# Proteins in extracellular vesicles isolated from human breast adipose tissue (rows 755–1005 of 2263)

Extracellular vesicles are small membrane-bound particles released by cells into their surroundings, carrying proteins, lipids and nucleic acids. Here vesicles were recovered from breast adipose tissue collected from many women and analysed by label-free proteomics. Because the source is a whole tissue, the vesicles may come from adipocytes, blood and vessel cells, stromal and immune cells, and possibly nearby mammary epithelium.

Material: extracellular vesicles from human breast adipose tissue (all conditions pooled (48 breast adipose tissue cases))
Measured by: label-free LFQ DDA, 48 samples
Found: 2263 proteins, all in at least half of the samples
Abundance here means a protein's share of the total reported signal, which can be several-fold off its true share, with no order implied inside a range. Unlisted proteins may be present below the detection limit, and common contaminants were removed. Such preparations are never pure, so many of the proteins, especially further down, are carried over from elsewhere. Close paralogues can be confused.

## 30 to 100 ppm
ABHD5 1-acylglycerol-3-phosphate O-acyltransferase ABHD5	known location: cytoplasm and lipid droplet
ACADM Medium-chain specific acyl-CoA dehydrogenase, mitochondrial	known location: mitochondrion
ACTN4 Alpha-actinin-4	known location: nucleus and cytoplasm
ACTR10 Actin-related protein 10	known location: cytoplasm and cytoskeleton
ADD2 Beta-adducin	known location: cytoplasm and cytoskeleton
ADD3 Gamma-adducin	known location: cytoplasm and cytoskeleton
AGL Glycogen debranching enzyme	known location: cytoplasm
AGPAT2 1-acyl-sn-glycerol-3-phosphate acyltransferase beta	known location: endoplasmic reticulum
AGT Angiotensinogen	known location: secreted
AK1 Adenylate kinase isoenzyme 1	known location: cytoplasm
AKR1A1 Aldo-keto reductase family 1 member A1	known location: cytoplasm and cytosol
ALDH6A1 Methylmalonate-semialdehyde/malonate-semialdehyde dehydrogenase [acylating], mitochondrial	known location: mitochondrion
AMBP Protein AMBP	known location: secreted and endoplasmic reticulum
ANO6 Anoctamin-6	known location: cell membrane
ANXA3 Annexin A3
AP1B1 AP-1 complex subunit beta-1	known location: Golgi and cytoplasmic vesicle
AP3B1 AP-3 complex subunit beta-1	known location: cytoplasmic vesicle and clathrin-coated vesicle membrane
APOM Apolipoprotein M	known location: secreted
AQP1 Aquaporin-1	known location: cell membrane
ARHGDIA Rho GDP-dissociation inhibitor 1	known location: cytoplasm
ARL8A ADP-ribosylation factor-like protein 8A	known location: late endosome membrane and lysosome
ASMTL Probable bifunctional dTTP/UTP pyrophosphatase/methyltransferase protein
ATG7 Ubiquitin-like modifier-activating enzyme ATG7	known location: cytoplasm and preautophagosomal structure
ATP6V1H V-type proton ATPase subunit H	known location: cytoplasmic vesicle and clathrin-coated vesicle membrane
BCAT1 Branched-chain-amino-acid aminotransferase, cytosolic	known location: cytoplasm
BUB3 Mitotic checkpoint protein BUB3	known location: nucleus and chromosome
CAPNS1 Calpain small subunit 1	known location: cytoplasm and cell membrane
CAPZA1 F-actin-capping protein subunit alpha-1	known location: cytoplasm and cytoskeleton
CD14 Monocyte differentiation antigen CD14	known location: cell membrane and secreted
CD151 CD151 antigen	known location: cell membrane
CD276 CD276 antigen	known location: membrane
CD55 Complement decay-accelerating factor	known location: cell membrane and secreted
CKAP4 Cytoskeleton-associated protein 4	known location: endoplasmic reticulum and cell membrane
CKB Creatine kinase B-type	known location: cytoplasm and cytosol
CLIC2 Chloride intracellular channel protein 2	known location: cytoplasm and membrane
CLIC4 Chloride intracellular channel protein 4	known location: cytoplasm and cytoskeleton
CLTB Clathrin light chain B	known location: cytoplasmic vesicle membrane and membrane
CLUH Clustered mitochondria protein homolog	known location: cytoplasm and cytoplasmic granule
COASY Bifunctional coenzyme A synthase	known location: cytoplasm and mitochondrion
COPE Coatomer subunit epsilon	known location: cytoplasm and Golgi
COPS2 COP9 signalosome complex subunit 2	known location: cytoplasm and nucleus
CPM Carboxypeptidase M	known location: cell membrane
CPNE1 Copine-1	known location: nucleus and cytoplasm
CSAD Cysteine sulfinic acid decarboxylase
CSK Tyrosine-protein kinase CSK	known location: cytoplasm and cell membrane
CSTB Cystatin-B	known location: cytoplasm and nucleus
CTBP1 C-terminal-binding protein 1	known location: cytoplasm and nucleus
CTSG Cathepsin G	known location: cell membrane and cytoplasmic granule
CYBB NADPH oxidase 2	known location: cell membrane
CYBRD1 Plasma membrane ascorbate-dependent reductase CYBRD1	known location: cell membrane and apical cell membrane
DBN1 Drebrin	known location: cytoplasm and cell projection
DCTN2 Dynactin subunit 2	known location: cytoplasm and cytoskeleton
DDI2 Protein DDI1 homolog 2	known location: cytoplasm and cytosol
DDOST Dolichyl-diphosphooligosaccharide--protein glycosyltransferase 48 kDa subunit	known location: endoplasmic reticulum
DDX19A ATP-dependent RNA helicase DDX19A	known location: cytoplasm and nucleus
DDX39B/DDX39A Spliceosome RNA helicase DDX39B	known location: nucleus and cytoplasm
DDX3X/DDX3Y ATP-dependent RNA helicase DDX3X	known location: cell membrane and nucleus
DHRS1 Dehydrogenase/reductase SDR family member 1	known location: endoplasmic reticulum
DLAT Dihydrolipoyllysine-residue acetyltransferase component of pyruvate dehydrogenase complex, mitochondrial	known location: mitochondrion
DOCK2 Dedicator of cytokinesis protein 2	known location: endomembrane system and cytoplasm
DYNC1LI1 Cytoplasmic dynein 1 light intermediate chain 1	known location: cytoplasm and chromosome
DYNC1LI2 Cytoplasmic dynein 1 light intermediate chain 2	known location: cytoplasm and cytoskeleton
DYNLT3 Dynein light chain Tctex-type 3	known location: nucleus and cytoplasm
ECHDC1 Ethylmalonyl-CoA decarboxylase	known location: cytoplasm and cytosol
ECPAS Proteasome adapter and scaffold protein ECM29	known location: endoplasmic reticulum and endosome
EGFR Epidermal growth factor receptor	known location: cell membrane and endoplasmic reticulum
EIF2S1 Eukaryotic translation initiation factor 2 subunit 1	known location: cytoplasm and stress granule
EIF3C/EIF3CL Eukaryotic translation initiation factor 3 subunit C	known location: cytoplasm
EIF3E Eukaryotic translation initiation factor 3 subunit E	known location: cytoplasm and nucleus
EIF4E Eukaryotic translation initiation factor 4E	known location: cytoplasm and p-body
EIF6 Eukaryotic translation initiation factor 6	known location: cytoplasm and nucleus
ELOC Elongin-C	known location: nucleus
ERAP1 Endoplasmic reticulum aminopeptidase 1	known location: endoplasmic reticulum
ERP44 Endoplasmic reticulum resident protein 44	known location: endoplasmic reticulum
ESYT2 Extended synaptotagmin-2	known location: cell membrane and endoplasmic reticulum
ETFA Electron transfer flavoprotein subunit alpha, mitochondrial	known location: mitochondrion
ETFB Electron transfer flavoprotein subunit beta	known location: mitochondrion
F11R Junctional adhesion molecule A	known location: cell junction and tight junction
FAP Prolyl endopeptidase FAP	known location: cell surface and cell membrane
FARSA Phenylalanine--tRNA ligase alpha subunit	known location: cytoplasm
FCGRT IgG receptor FcRn large subunit p51	known location: cell membrane and endosome membrane
GART Trifunctional purine biosynthetic protein adenosine-3
GET3 ATPase GET3	known location: cytoplasm and endoplasmic reticulum
GLUD1/GLUD2 Glutamate dehydrogenase 1, mitochondrial	known location: mitochondrion and endoplasmic reticulum
GMPR GMP reductase 1
GMPS GMP synthase [glutamine-hydrolyzing]	known location: cytoplasm and cytosol
GNA13 Guanine nucleotide-binding protein subunit alpha-13	known location: cell membrane and melanosome
GNAI3 Guanine nucleotide-binding protein G(i) subunit alpha-3	known location: cytoplasm and cell membrane
GPD1L Glycerol-3-phosphate dehydrogenase 1-like protein	known location: cytoplasm
GPNMB Transmembrane glycoprotein NMB	known location: cell membrane and melanosome membrane
GPX3 Glutathione peroxidase 3	known location: secreted
GSTM4 Glutathione S-transferase Mu 4	known location: cytoplasm
GSTO1 Glutathione S-transferase omega-1	known location: cytoplasm and cytosol
GYPC/CNTNAP2 Glycophorin-C	known location: cell membrane
H1-0 Histone H1.0	known location: nucleus and chromosome
HADH Hydroxyacyl-coenzyme A dehydrogenase, mitochondrial	known location: mitochondrion
HADHB Trifunctional enzyme subunit beta, mitochondrial	known location: mitochondrion and endoplasmic reticulum
HBQ1 Hemoglobin subunit theta-1
HERC4 Probable E3 ubiquitin-protein ligase HERC4	known location: cytoplasm and cytosol
HINT1 Adenosine 5'-monophosphoramidase HINT1	known location: cytoplasm and nucleus
HNRNPH2 Heterogeneous nuclear ribonucleoprotein H2	known location: nucleus and nucleoplasm
HP1BP3 Heterochromatin protein 1-binding protein 3	known location: nucleus and chromosome
HRG Histidine-rich glycoprotein	known location: secreted
HSD17B10 3-hydroxyacyl-CoA dehydrogenase type-2	known location: mitochondrion
HSD17B4 Peroxisomal multifunctional enzyme type 2	known location: peroxisome
HSPA12B Heat shock 70 kDa protein 12B
HTT Huntingtin	known location: cytoplasm and nucleus
HUWE1 E3 ubiquitin-protein ligase HUWE1	known location: cytoplasm and nucleus
IDH2 Isocitrate dehydrogenase [NADP], mitochondrial	known location: mitochondrion
IGHG4 Immunoglobulin heavy constant gamma 4	known location: secreted and cell membrane
IGHV5-51 Immunoglobulin heavy variable 5-51	known location: secreted and cell membrane
IGKV2-24/IGKV2D-24 Immunoglobulin kappa variable 2-24	known location: secreted and cell membrane
IGKV3D-11/IGKV3-11 Immunoglobulin kappa variable 3D-11	known location: secreted and cell membrane
IGLV1-51 Immunoglobulin lambda variable 1-51	known location: secreted and cell membrane
ILVBL 2-hydroxyacyl-CoA lyase 2	known location: endoplasmic reticulum
ITGAM Integrin alpha-M	known location: cell membrane and membrane raft
JUP Junction plakoglobin	known location: cell junction and adherens junction
KANK2 KN motif and ankyrin repeat domain-containing protein 2	known location: cytoplasm and mitochondrion
KARS1 Lysine--tRNA ligase	known location: cytoplasm and cytosol
KLC1 Kinesin light chain 1	known location: cell projection and growth cone
KLHL31 Kelch-like protein 31
KPNA6/KPNA5 Importin subunit alpha-7
LAMTOR1 Ragulator complex protein LAMTOR1	known location: lysosome and late endosome membrane
LANCL2 LanC-like protein 2	known location: nucleus and cytoplasm
LMAN2 Vesicular integral-membrane protein VIP36	known location: endoplasmic reticulum and Golgi
LSS Lanosterol synthase	known location: endoplasmic reticulum
LYN Tyrosine-protein kinase Lyn	known location: cell membrane and nucleus
LYPLA1 Acyl-protein thioesterase 1	known location: cytoplasm and cell membrane
M6PR Cation-dependent mannose-6-phosphate receptor	known location: lysosome
MAN2C1 Alpha-mannosidase 2C1	known location: cytoplasm
MAP1S Microtubule-associated protein 1S	known location: nucleus and cytoplasm
MAP2K1 Dual specificity mitogen-activated protein kinase kinase 1	known location: cytoplasm and cytoskeleton
MARS1 Methionine--tRNA ligase, cytoplasmic	known location: cytoplasm and cytosol
MIF Macrophage migration inhibitory factor	known location: secreted and cytoplasm
MTARC1 Mitochondrial amidoxime-reducing component 1	known location: mitochondrion and membrane
MTPN Myotrophin	known location: cytoplasm and nucleus
MYCBP2 E3 ubiquitin-protein ligase MYCBP2	known location: nucleus and cell projection
NMT1 Glycylpeptide N-tetradecanoyltransferase 1	known location: cytoplasm and cytosol
NOP56 Nucleolar protein 56	known location: nucleus and nucleolus
OLA1 Obg-like ATPase 1	known location: cytoplasm and nucleus
OTUB1 Ubiquitin thioesterase OTUB1	known location: cytoplasm
OXSR1 Serine/threonine-protein kinase OSR1	known location: cytoplasm
PARP1 Poly [ADP-ribose] polymerase 1	known location: chromosome and nucleus
PARP4 Protein mono-ADP-ribosyltransferase PARP4	known location: cytoplasm and nucleus
PARVA Alpha-parvin	known location: cell junction and focal adhesion
PCBP2 Poly(rC)-binding protein 2	known location: nucleus and cytoplasm
PCK2 Phosphoenolpyruvate carboxykinase [GTP], mitochondrial	known location: mitochondrion
PDGFRB Platelet-derived growth factor receptor beta	known location: cell membrane and cytoplasmic vesicle
PDHB Pyruvate dehydrogenase E1 component subunit beta, mitochondrial	known location: mitochondrion
PDIA4 Protein disulfide-isomerase A4	known location: endoplasmic reticulum and melanosome
PFKP ATP-dependent 6-phosphofructokinase, platelet type	known location: cytoplasm
PFN2 Profilin-2	known location: cytoplasm and cytoskeleton
PGAM1 Phosphoglycerate mutase 1
PGLS 6-phosphogluconolactonase	known location: cytoplasm
PKLR Pyruvate kinase PKLR
PLAA Phospholipase A-2-activating protein	known location: nucleus and cytoplasm
PMVK Phosphomevalonate kinase	known location: cytoplasm and cytosol
PNPLA2 Patatin-like phospholipase domain-containing protein 2	known location: lipid droplet and cell membrane
PPP2CA Serine/threonine-protein phosphatase 2A catalytic subunit alpha isoform	known location: cytoplasm and nucleus
PPP6C Serine/threonine-protein phosphatase 6 catalytic subunit	known location: mitochondrion and cytoplasm
PRDX5 Peroxiredoxin-5, mitochondrial	known location: mitochondrion and cytoplasm
PREP Prolyl endopeptidase	known location: cytoplasm
PRKAR1A cAMP-dependent protein kinase type I-alpha regulatory subunit	known location: cell membrane
PRKCD Protein kinase C delta type	known location: cytoplasm and perinuclear region
PROS1 Vitamin K-dependent protein S	known location: secreted
PRPF19 Pre-mRNA-processing factor 19	known location: nucleus and nucleoplasm
PSMA3 Proteasome subunit alpha type-3	known location: cytoplasm and nucleus
PSMA4 Proteasome subunit alpha type-4	known location: cytoplasm and nucleus
PSMB1 Proteasome subunit beta type-1	known location: cytoplasm and nucleus
PSMB4 Proteasome subunit beta type-4	known location: cytoplasm and nucleus
PSMB5 Proteasome subunit beta type-5	known location: cytoplasm and nucleus
PSMD10 26S proteasome non-ATPase regulatory subunit 10	known location: cytoplasm and nucleus
PSMD4 26S proteasome non-ATPase regulatory subunit 4
PSMD5 26S proteasome non-ATPase regulatory subunit 5
PTER N-acetyltaurine hydrolase	known location: cytoplasm and cytosol
PTGES3 Prostaglandin E synthase 3	known location: cytoplasm
PTGR1 Prostaglandin reductase 1	known location: cytoplasm
PTPN6 Tyrosine-protein phosphatase non-receptor type 6	known location: cytoplasm and nucleus
PURB Transcriptional regulator protein Pur-beta	known location: nucleus
PZP Pregnancy zone protein	known location: secreted
RAB5A Ras-related protein Rab-5A	known location: cell membrane and early endosome membrane
RAB5B Ras-related protein Rab-5B	known location: cell membrane and early endosome membrane
RAB8B Ras-related protein Rab-8B	known location: cell membrane and cytoplasmic vesicle
RAD50 DNA repair protein RAD50	known location: nucleus and chromosome
RALA Ras-related protein Ral-A	known location: cell membrane and cleavage furrow
RECQL ATP-dependent DNA helicase Q1	known location: nucleus
REEP5 Receptor expression-enhancing protein 5	known location: endoplasmic reticulum and sarcoplasmic reticulum membrane
RHAG Ammonium transporter Rh type A	known location: membrane
RNPEP Aminopeptidase B	known location: secreted
RPA1 Replication protein A 70 kDa DNA-binding subunit	known location: nucleus and pml body
RPL10 Large ribosomal subunit protein uL16	known location: cytoplasm
RPL11 Large ribosomal subunit protein uL5	known location: nucleus and nucleolus
RPL14 Large ribosomal subunit protein eL14	known location: cytoplasm
RPL30 Large ribosomal subunit protein eL30	known location: cytoplasm
RPL35A Large ribosomal subunit protein eL33	known location: cytoplasm
RPLP1 Large ribosomal subunit protein P1
RPS12 Small ribosomal subunit protein eS12	known location: cytoplasm and nucleus
RPS18 Small ribosomal subunit protein uS13	known location: cytoplasm
RPS6KA3 Ribosomal protein S6 kinase alpha-3	known location: nucleus and cytoplasm
RRAGA/RRAGB Ras-related GTP-binding protein A	known location: cytoplasm and nucleus
RRAGC/RRAGD Ras-related GTP-binding protein C	known location: cytoplasm and nucleus
RSU1 Ras suppressor protein 1
RTN3 Reticulon-3	known location: endoplasmic reticulum and Golgi
RYR2 Ryanodine receptor 2	known location: sarcoplasmic reticulum membrane
S100A13 Protein S100-A13	known location: cytoplasm and secreted
S100A8 Protein S100-A8	known location: secreted and cytoplasm
S100A9 Protein S100-A9	known location: secreted and cytoplasm
SAA4 Serum amyloid A-4 protein	known location: secreted
SCAMP1 Secretory carrier-associated membrane protein 1	known location: Golgi and recycling endosome membrane
SCARB2 Lysosome membrane protein 2	known location: lysosome
SDHA Succinate dehydrogenase [ubiquinone] flavoprotein subunit, mitochondrial	known location: mitochondrion
SEC13 Protein SEC13 homolog	known location: cytoplasmic vesicle and copii-coated vesicle membrane
SEC22B Vesicle-trafficking protein SEC22b	known location: endoplasmic reticulum and Golgi
SEPTIN9 Septin-9	known location: cytoplasm and cytoskeleton
SERPINE1 Plasminogen activator inhibitor 1	known location: secreted
SERPINF1 Pigment epithelium-derived factor	known location: secreted and melanosome
SF3B3 Splicing factor 3B subunit 3	known location: nucleus
SLC25A6 ADP/ATP translocase 3	known location: mitochondrion and membrane
SNX9 Sorting nexin-9	known location: cytoplasmic vesicle membrane and cell membrane
SOD1 Superoxide dismutase [Cu-Zn]	known location: cytoplasm and nucleus
SOD3 Extracellular superoxide dismutase [Cu-Zn]	known location: secreted and extracellular space
SORT1 Sortilin	known location: Golgi and endosome membrane
SPR Sepiapterin reductase	known location: cytoplasm
SRM Spermidine synthase
SRP72 Signal recognition particle subunit SRP72	known location: cytoplasm and endoplasmic reticulum
SSBP1 Single-stranded DNA-binding protein, mitochondrial	known location: mitochondrion
SYPL1 Synaptophysin-like protein 1	known location: cytoplasmic vesicle membrane and melanosome
TBC1D9B TBC1 domain family member 9B	known location: membrane
TGM2 Protein-glutamine gamma-glutamyltransferase 2	known location: cytoplasm and cytosol
TICAM2/TMED7 TIR domain-containing adapter molecule 2	known location: cytoplasm and Golgi
TM9SF2 Transmembrane 9 superfamily member 2	known location: endosome membrane and Golgi
TMED10 Transmembrane emp24 domain-containing protein 10	known location: endoplasmic reticulum and Golgi
TOP1 DNA topoisomerase 1	known location: nucleus and nucleolus
TPSAB1/TPSB2 Tryptase alpha/beta-1	known location: secreted
TRIM25 E3 ubiquitin/ISG15 ligase TRIM25	known location: cytoplasm and stress granule
TXN Thioredoxin	known location: nucleus and cytoplasm
TXNDC5 Thioredoxin domain-containing protein 5	known location: endoplasmic reticulum
TXNL1 Thioredoxin-like protein 1	known location: cytoplasm and nucleus
UAP1 UDP-N-acetylhexosamine pyrophosphorylase	known location: cytoplasm and cytosol
UBA7 Ubiquitin-like modifier-activating enzyme 7	known location: cytoplasm and nucleus
UBE2O (E3-independent) E2 ubiquitin-conjugating enzyme	known location: cytoplasm and nucleus
UBE3C Ubiquitin-protein ligase E3C
UBE4A Ubiquitin conjugation factor E4 A	known location: cytoplasm
UMPS Uridine 5'-monophosphate synthase
UPF1 Regulator of nonsense transcripts 1	known location: cytoplasm and p-body
USO1 General vesicular transport factor p115	known location: cytoplasm and cytosol
USP14 Ubiquitin carboxyl-terminal hydrolase 14	known location: cytoplasm and cell membrane
VDAC1 Non-selective voltage-gated ion channel VDAC1	known location: mitochondrion and cell membrane
VPS16 Vacuolar protein sorting-associated protein 16 homolog	known location: late endosome membrane and lysosome
WDR64 WD repeat-containing protein 64
WIPI2 WD repeat domain phosphoinositide-interacting protein 2	known location: preautophagosomal structure membrane